**Xenopus tropicalis Medium-chain specific acyl-CoA dehydrogenase, mitochondrial (acadm)**

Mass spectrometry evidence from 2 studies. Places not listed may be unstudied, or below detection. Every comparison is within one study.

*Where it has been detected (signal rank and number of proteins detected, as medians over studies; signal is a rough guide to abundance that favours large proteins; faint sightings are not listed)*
embryo	no. 280 of 1900 (1 study)
toe tip	no. 630 of 2300 (1 study)
toe tip with claw	no. 850 of 2100 (1 study)
back skin	no. 900 of 2100 (1 study)

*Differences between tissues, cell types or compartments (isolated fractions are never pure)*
clawless outer toe tips vs back skin — Xenopus tropicalis — 1.8x higher (n=3)